# Rattus norvegicus Pdpr Pyruvate dehydrogenase phosphatase regulatory subunit, mitochondrial

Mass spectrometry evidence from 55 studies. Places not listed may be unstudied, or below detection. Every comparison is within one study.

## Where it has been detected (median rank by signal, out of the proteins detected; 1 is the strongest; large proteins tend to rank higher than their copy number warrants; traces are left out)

- left ventricle  no. 690 of 5400 (1 study)
- right ventricle  no. 710 of 5300 (1 study)
- left atrium  no. 820 of 5600 (1 study)
- ependymal cells  no. 380 of 1100 (1 study)
- right atrium  no. 900 of 5700 (1 study)
- heart left ventricle  no. 800 of 3300 (4 studies, 390 to 940)
- heart  no. 980 of 4300 (8 studies, middle half 660 to 1100)
- nucleus accumbens  no. 1200 of 5900 (2 studies, 760 to 1700)
- plantaris muscle  no. 550 of 1100 (1 study)
- atrial cardiomyocytes  no. 1200 of 4400 (1 study)
- spinal cord  no. 1400 of 6700 (2 studies, 840 to 2000)
- cardiomyocytes  no. 1500 of 5500 (1 study)
- neurointermediate lobe of pituitary  no. 1900 of 7400 (2 studies, 1600 to 2200)
- skeletal muscle  no. 1400 of 3400 (1 study)
- bone marrow mesenchymal stromal cells  no. 2100 of 7300 (1 study)
- INS-1E cells  no. 2500 of 10000 (1 study)
- medial prefrontal cortex  no. 1700 of 4500 (1 study)
- glomerulus  no. 2200 of 6200 (1 study)
- R28 cells  no. 1800 of 4200 (1 study)
- testis  no. 2200 of 5600 (1 study)
- hippocampus  no. 2200 of 5200 (6 studies, 1300 to 2600)
- heart primordium  no. 2600 of 7200 (1 study)
- brain  no. 2000 of 3900 (3 studies, 1700 to 3100)
- primitive heart tube  no. 2700 of 7100 (1 study)
- Sertoli cells  no. 2100 of 4400 (1 study)
- cultured neuronal cells  no. 2500 of 6300 (1 study)
- lung  no. 2800 of 7600 (2 studies, 2400 to 3200)
- cortical neurons  no. 2200 of 4700 (1 study)
- kidney tubules  no. 2500 of 5900 (1 study)
- ovary  no. 1700 of 2400 (1 study)
- frontal cortex  no. 2600 of 5800 (2 studies, 2300 to 3000)
- medial amygdala  no. 2500 of 4500 (1 study)
- NR8383 cells  no. 2900 of 6000 (1 study)
- cerebellar white matter  no. 2600 of 4900 (1 study)
- kidney  no. 3200 of 7300 (3 studies, 3200 to 3500)
- spermatids  no. 2600 of 4200 (1 study)
- spermatocytes  no. 2700 of 4300 (1 study)
- trigeminal ganglion  no. 2900 of 4800 (1 study)
- cerebellum molecular layer  no. 3000 of 5100 (1 study)
- cerebral cortex  no. 2700 of 3900 (1 study)
- INS-1 cells  no. 3200 of 5000 (1 study)

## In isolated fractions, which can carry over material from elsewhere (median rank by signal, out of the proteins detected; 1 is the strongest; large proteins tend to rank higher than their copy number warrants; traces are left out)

- INS-1E cells, nucleus  no. 640 of 9300 (1 study)
- hippocampus, synaptoneurosomes  no. 930 of 3800 (1 study)
- INS-1E cells, membranes  no. 2100 of 9300 (1 study)
- frontal cortex, synaptosomes  no. 1800 of 6700 (1 study)

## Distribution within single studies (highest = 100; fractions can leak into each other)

- skeletal muscle 100, testis 63, kidney 31, lung 31
- fractions of INS-1E cells: nucleus 100, membranes 12, whole 10

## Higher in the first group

- membrane-enriched fraction of rat L6 myoblast cell line differentiated into myotubes | 3 days of differentiation vs undifferentiated myoblasts | 1.5-fold (n=3)
- membrane-enriched fraction of rat L6 myoblast cell line differentiated into myotubes | 7-day myotubes vs undifferentiated myoblasts | 2.1-fold (n=3)

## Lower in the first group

- angiotumoroids of primary rat breast tumor cells co-cultured with adipose-derived microvascular fragments in low-attachment culture vs spheroids of rat adipose-derived microvascular fragments grown in low-attachment culture | angiotumoroid (tumor cells plus microvascular fragments) vs microvascular fragment spheroid | 1.6-fold (n=4)
- colonic epithelial cells isolated from male Wistar Munich rats | bile acid diet (1% w/w, 10 days) vs control diet | 1.4-fold (n=5)
- neonatal rat ventricular myocytes in culture | Tbx18 transduction vs GFP transduction | 1.3-fold (n=5)

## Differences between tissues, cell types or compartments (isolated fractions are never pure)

- Rattus norvegicus INS-1E cells | nucleus vs total lysate | 8.6-fold higher (n=3)
- Rattus norvegicus | leg muscle vs kidney | 3.5-fold higher (n=4)
- Rattus norvegicus | testis vs kidney | 2-fold higher (n=4)